== LY6K, Lymphocyte antigen 6 family member K, Sus scrofa ==

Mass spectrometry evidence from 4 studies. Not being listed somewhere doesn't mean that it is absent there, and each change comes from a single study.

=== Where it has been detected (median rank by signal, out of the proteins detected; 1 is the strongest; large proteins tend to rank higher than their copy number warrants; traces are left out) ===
sperm	rank 220 of 1700 (1 study)
sperm	rank 210 of 1500 (2 studies)

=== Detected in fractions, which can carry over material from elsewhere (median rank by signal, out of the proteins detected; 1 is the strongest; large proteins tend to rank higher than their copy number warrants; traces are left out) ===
seminal plasma, extracellular vesicles	rank 470 of 1700 (1 study)